Candida albicans DIP5 (Dip5p)

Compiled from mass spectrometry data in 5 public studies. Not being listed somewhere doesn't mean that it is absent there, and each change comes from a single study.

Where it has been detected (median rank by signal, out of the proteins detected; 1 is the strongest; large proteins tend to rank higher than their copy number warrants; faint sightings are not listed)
  cultured cells	no. 1300 of 3900 (2 studies, 1100 to 1600)
  bone marrow-derived macrophages (Mus musculus with Candida albicans)	no. 4400 of 9300 (1 study)

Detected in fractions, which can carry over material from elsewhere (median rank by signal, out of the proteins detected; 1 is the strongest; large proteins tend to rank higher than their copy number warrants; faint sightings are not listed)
  cultured cells, mitochondria	no. 420 of 2000 (1 study)

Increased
  Candida albicans SC5314 cells | Spider medium vs YNB minimal medium | 4.4× (n=4)